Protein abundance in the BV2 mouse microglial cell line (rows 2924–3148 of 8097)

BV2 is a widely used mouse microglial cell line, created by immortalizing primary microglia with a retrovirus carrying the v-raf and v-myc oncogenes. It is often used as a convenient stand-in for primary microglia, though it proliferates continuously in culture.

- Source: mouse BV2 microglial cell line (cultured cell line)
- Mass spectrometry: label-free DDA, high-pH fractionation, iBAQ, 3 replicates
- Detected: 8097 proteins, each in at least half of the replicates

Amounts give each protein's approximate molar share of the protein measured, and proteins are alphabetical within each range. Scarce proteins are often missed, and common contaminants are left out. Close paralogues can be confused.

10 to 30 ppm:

| symbol | description |
| --- | --- |
| Aamp | Angio-associated migratory cell protein |
| Aatf | Protein AATF |
| Abhd11 | sn-1-specific diacylglycerol lipase ABHD11 |
| Acap2 | Arf-GAP with coiled-coil, ANK repeat and PH domain-containing protein 2 |
| Afdn | Afadin |
| Akap1 | A-kinase anchor protein 1, mitochondrial |
| Alcam | CD166 antigen |
| Aldh1b1 | Aldehyde dehydrogenase X, mitochondrial |
| Alpl | Alkaline phosphatase, tissue-nonspecific isozyme |
| Ano6 | Anoctamin-6 |
| Arhgap25 | Rho GTPase-activating protein 25 |
| Aspscr1 | Tether containing UBX domain for GLUT4 |
| Bckdha | 2-oxoisovalerate dehydrogenase subunit alpha, mitochondrial |
| Bckdhb | 2-oxoisovalerate dehydrogenase subunit beta, mitochondrial |
| Birc6 | Dual E2 ubiquitin-conjugating enzyme/E3 ubiquitin-protein ligase BIRC6 |
| Bloc1s4 | Biogenesis of lysosome-related organelles complex 1 subunit 4 |
| Cald1 | Caldesmon 1 |
| Carnmt1 | Carnosine N-methyltransferase |
| Ccdc137 | Coiled-coil domain-containing protein 137 |
| Ccdc25 | Coiled-coil domain-containing protein 25 |
| Ccdc43 | Coiled-coil domain-containing protein 43 |
| Ccdc50 | Coiled-coil domain-containing protein 50 |
| Ccdc88b | Coiled-coil domain-containing protein 88B |
| Ccnt1 | Cyclin-T1 |
| Cd28 | T-cell-specific surface glycoprotein CD28 |
| Cdc23 | Cell division cycle protein 23 homolog |
| Cdc42bpb | Serine/threonine-protein kinase MRCK beta |
| Cdc42se2 | CDC42 small effector protein 2 |
| Cdk2ap1/Cdk2ap2 | Cyclin-dependent kinase 2-associated protein 1 |
| Cebpb | CCAAT/enhancer-binding protein beta |
| Cept1 | Choline/ethanolaminephosphotransferase 1 |
| Ciao2a | Cytosolic iron-sulfur assembly component 2A |
| Cntrl | Centriolin |
| Coa6 | Cytochrome c oxidase assembly factor 6 homolog |
| Cog5 | Conserved oligomeric Golgi complex subunit 5 |
| Cog7 | Conserved oligomeric Golgi complex subunit 7 |
| Cpeb4 | Cytoplasmic polyadenylation element-binding protein 4 |
| Cpsf2 | Cleavage and polyadenylation specificity factor subunit 2 |
| Cpt1a | Carnitine O-palmitoyltransferase 1, liver isoform |
| Cryl1 | Lambda-crystallin homolog |
| Cstf2 | Cleavage stimulation factor subunit 2 |
| Cul4a | Cullin-4A |
| Custos | Protein CUSTOS |
| Dcaf7 | DDB1- and CUL4-associated factor 7 |
| Dcun1d1 | DCN1-like protein 1 |
| Ddrgk1 | DDRGK domain-containing protein 1 |
| Ddx31 | ATP-dependent DNA helicase DDX31 |
| Ddx52 | Probable ATP-dependent RNA helicase DDX52 |
| Ddx56 | Probable ATP-dependent RNA helicase DDX56 |
| Dhps | Deoxyhypusine synthase |
| Dhx36 | ATP-dependent DNA/RNA helicase DHX36 |
| Dnaaf10 | Dynein axonemal assembly factor 10 |
| Dnajb6 | DnaJ homolog subfamily B member 6 |
| Dnajc15 | DnaJ homolog subfamily C member 15 |
| Dpp9 | Dipeptidyl peptidase 9 |
| Dtd1 | D-aminoacyl-tRNA deacylase 1 |
| Dus3l | tRNA-dihydrouridine(47) synthase [NAD(P)(+)]-like |
| Eif2d | Eukaryotic translation initiation factor 2D |
| Emc10 | ER membrane protein complex subunit 10 |
| Emc6 | ER membrane protein complex subunit 6 |
| Esf1 | ESF1 homolog |
| Exoc4 | Exocyst complex component 4 |
| Exoc5 | Exocyst complex component 5 |
| Fahd1 | Oxaloacetate tautomerase FAHD1, mitochondrial |
| Flot1 | Flotillin-1 |
| Ftsj1 | tRNA (cytidine(32)/guanosine(34)-2'-O)-methyltransferase |
| Gak | Cyclin-G-associated kinase |
| Gamt | Guanidinoacetate N-methyltransferase |
| Gatad2a | Transcriptional repressor p66 alpha |
| Gbe1 | 1,4-alpha-glucan-branching enzyme |
| Ggct | Gamma-glutamylcyclotransferase |
| Glul | Glutamine synthetase |
| Golga5 | Golgin subfamily A member 5 |
| Gosr2 | Golgi SNAP receptor complex member 2 |
| Gpkow | G-patch domain and KOW motifs-containing protein |
| Grsf1 | G-rich sequence factor 1 |
| Gtpbp1 | GTP-binding protein 1 |
| Hax1 | HCLS1-associated protein X-1 |
| Hbs1l | HBS1-like protein |
| Hic2 | Hypermethylated in cancer 2 protein |
| Igf2 | Insulin-like growth factor 2 |
| Ilkap | Integrin-linked kinase-associated serine/threonine phosphatase 2C |
| Ivns1abp | Influenza virus NS1A-binding protein homolog |
| Kdelr1 | ER lumen protein-retaining receptor 1 |
| Kif3a | Kinesin-like protein KIF3A |
| Klc4 | Kinesin light chain 4 |
| Klhdc4 | Kelch domain-containing protein 4 |
| Knop1 | Lysine-rich nucleolar protein 1 |
| Kti12 | Protein KTI12 homolog |
| Ktn1 | Kinectin |
| Lancl2 | LanC-like protein 2 |
| Larp7 | La-related protein 7 |
| Lhpp | Phospholysine phosphohistidine inorganic pyrophosphate phosphatase |
| Lmbrd1 | Lysosomal cobalamin transport escort protein LMBD1 |
| Lpl | Lipoprotein lipase |
| Lsg1 | Large subunit GTPase 1 homolog |
| Lztfl1 | Leucine zipper transcription factor-like protein 1 |
| Macf1 | Microtubule-actin cross-linking factor 1, isoforms 1/2/3/4 |
| Man2b2 | Epididymis-specific alpha-mannosidase |
| Mcl1 | Induced myeloid leukemia cell differentiation protein Mcl-1 homolog |
| Mcmbp | Mini-chromosome maintenance complex-binding protein |
| Mff | Mitochondrial fission factor |
| Mocos | Molybdenum cofactor sulfurase |
| Mphosph6 | M-phase phosphoprotein 6 |
| Mrpl47 | Large ribosomal subunit protein uL29m |
| Mrps11 | Small ribosomal subunit protein uS11m |
| Mrps15 | Small ribosomal subunit protein uS15m |
| Mrps33 | Small ribosomal subunit protein mS33 |
| Myo1g | Unconventional myosin-Ig |
| Naa40 | N-alpha-acetyltransferase 40 |
| Nars2 | Asparaginyl-tRNA synthetase |
| Nfatc2 | Nuclear factor of activated T-cells, cytoplasmic 2 |
| Nhlrc2 | NHL repeat-containing protein 2 |
| Nmi | N-myc-interactor |
| Nmral1 | NmrA-like family domain-containing protein 1 |
| Nol9 | Polynucleotide 5'-hydroxyl-kinase NOL9 |
| Nop9 | Nucleolar protein 9 |
| Nt5dc2 | 5'-nucleotidase domain containing 2 |
| Nup188 | Nucleoporin NUP188 |
| Oard1 | ADP-ribose glycohydrolase OARD1 |
| Oga | Protein O-GlcNAcase |
| Osbpl9 | Oxysterol-binding protein-related protein 9 |
| Osgep | tRNA N6-adenosine threonylcarbamoyltransferase |
| Otulin | Ubiquitin thioesterase otulin |
| Oxnad1 | Oxidoreductase NAD-binding domain-containing protein 1 |
| Oxr1 | Oxidation resistance protein 1 |
| P2rx4 | P2X purinoceptor 4 |
| Pds5b | Sister chromatid cohesion protein PDS5 homolog B |
| Pigt | GPI-anchor transamidase component PIGT |
| Pip4k2a | Phosphatidylinositol 5-phosphate 4-kinase type-2 alpha |
| Pip4p2 | Type 2 phosphatidylinositol 4,5-bisphosphate 4-phosphatase |
| Plcg1 | 1-phosphatidylinositol 4,5-bisphosphate phosphodiesterase gamma-1 |
| Plekha2 | Pleckstrin homology domain-containing family A member 2 |
| Plpp3 | Phospholipid phosphatase 3 |
| Pnkp | Bifunctional polynucleotide phosphatase/kinase |
| Polr1d | DNA-directed RNA polymerases I and III subunit RPAC2 |
| Polr2a | DNA-directed RNA polymerase II subunit RPB1 |
| Pop4 | Ribonuclease P protein subunit p29 |
| Pop7 | Ribonuclease P protein subunit p20 |
| Ppm1b | Protein phosphatase 1B |
| Ppm1h | Protein phosphatase 1H |
| Ppox | Protoporphyrinogen oxidase |
| Ppp1r21 | Protein phosphatase 1 regulatory subunit 21 |
| Ppp6r1 | Serine/threonine-protein phosphatase 6 regulatory subunit 1 |
| Prim2 | DNA primase large subunit |
| Pvr | Poliovirus receptor |
| Pxk | PX domain-containing protein kinase-like protein |
| Rab12 | Ras-related protein Rab-12 |
| Rabep1 | Rab GTPase-binding effector protein 1 |
| Rabgap1 | Rab GTPase-activating protein 1 |
| Rabl6 | Rab-like protein 6 |
| Ranbp10 | Ran-binding protein 10 |
| Rbm22 | Pre-mRNA-splicing factor RBM22 |
| Rbms1 | RNA-binding motif, single-stranded-interacting protein 1 |
| Rdh13 | Retinol dehydrogenase 13 |
| Recql5 | ATP-dependent DNA helicase Q5 |
| Rpa2 | Replication protein A 32 kDa subunit |
| Rrp15 | RRP15-like protein |
| Serhl | Serine hydrolase-like protein |
| Serpinb1a | Leukocyte elastase inhibitor A |
| Serpinh1 | Serpin H1 |
| Sh3kbp1 | SH3 domain-containing kinase-binding protein 1 |
| Shc1 | SHC-transforming protein 1 |
| Sigmar1 | Sigma non-opioid intracellular receptor 1 |
| Sil1 | Nucleotide exchange factor SIL1 |
| Skic2 | Superkiller complex protein 2 |
| Slc2a1 | Solute carrier family 2, facilitated glucose transporter member 1 |
| Slx9 | Ribosome biogenesis protein SLX9 homolog |
| Smarca4 | SWI/SNF-related matrix-associated actin-dependent regulator of chromatin subfamily A member 4 |
| Smarcb1 | SWI/SNF-related matrix-associated actin-dependent regulator of chromatin subfamily B member 1 |
| Smim12 | Small integral membrane protein 12 |
| Snx15 | Sorting nexin-15 |
| Snx30 | Sorting nexin-30 |
| Son | Protein SON |
| Spag9 | C-Jun-amino-terminal kinase-interacting protein 4 |
| Spout1 | 28S rRNA (uridine-N(3))-methyltransferase |
| Srek1 | Splicing regulatory glutamine/lysine-rich protein 1 |
| Stxbp1 | Syntaxin-binding protein 1 |
| Sumf2 | Inactive C-alpha-formylglycine-generating enzyme 2 |
| Supv3l1 | ATP-dependent RNA helicase SUPV3L1, mitochondrial |
| Sympk | Symplekin |
| Tatdn1 | Deoxyribonuclease TATDN1 |
| Tbc1d5 | TBC1 domain family member 5 |
| Tefm | Transcription elongation factor, mitochondrial |
| Thoc3 | THO complex subunit 3 |
| Thoc5 | THO complex subunit 5 homolog |
| Thyn1 | Thymocyte nuclear protein 1 |
| Timm22 | Mitochondrial import inner membrane translocase subunit Tim22 |
| Tlr13 | Toll-like receptor 13 |
| Tma16 | Translation machinery-associated protein 16 |
| Tmem120a | Transmembrane protein 120A |
| Tmem70 | Transmembrane protein 70, mitochondrial |
| Tmx2 | Thioredoxin-related transmembrane protein 2 |
| Tor1aip2 | Torsin-1A-interacting protein 2 |
| Tp53rkb | EKC/KEOPS complex subunit Tp53rkb |
| Trip10 | Cdc42-interacting protein 4 |
| Trmt1l | tRNA (guanine(27)-N(2))-dimethyltransferase |
| Txlna | Alpha-taxilin |
| Tyms | Thymidylate synthase |
| Tysnd1 | Peroxisomal leader peptide-processing protease |
| Tyw5 | tRNA wybutosine-synthesizing protein 5 |
| Ube2b | Ubiquitin-conjugating enzyme E2 B |
| Ube2e3/Ube2e2 | Ubiquitin-conjugating enzyme E2 E3 |
| Ube2g1 | Ubiquitin-conjugating enzyme E2 G1 |
| Ube2v2 | Ubiquitin-conjugating enzyme E2 variant 2 |
| Ubqln4 | Ubiquilin-4 |
| Ubxn6 | UBX domain-containing protein 6 |
| Ufl1 | E3 UFM1-protein ligase 1 |
| Unc119b | Protein unc-119 homolog B |
| Usp15 | Ubiquitin carboxyl-terminal hydrolase 15 |
| Vcpip1 | Deubiquitinating protein VCPIP1 |
| Vma21 | Vacuolar ATPase assembly integral membrane protein Vma21 |
| Vps50 | Syndetin |
| Wars2 | Tryptophan--tRNA ligase, mitochondrial |
| Wbp11 | WW domain-binding protein 11 |
| Wdfy2 | WD repeat and FYVE domain-containing protein 2 |
| Wdr41 | WD repeat-containing protein 41 |
| Wdr7 | WD repeat-containing protein 7 |
| Xrcc5 | X-ray repair cross-complementing protein 5 |
| Ythdf1 | YTH domain-containing family protein 1 |
| Zc3h11a | Zinc finger CCCH domain-containing protein 11A |
| Zc3h18 | Zinc finger CCCH domain-containing protein 18 |
| Zc3hav1 | Zinc finger CCCH-type antiviral protein 1 |
| Zwint | Outer kinetochore KNL1 complex subunit ZWINT |
| Zyx | Zyxin |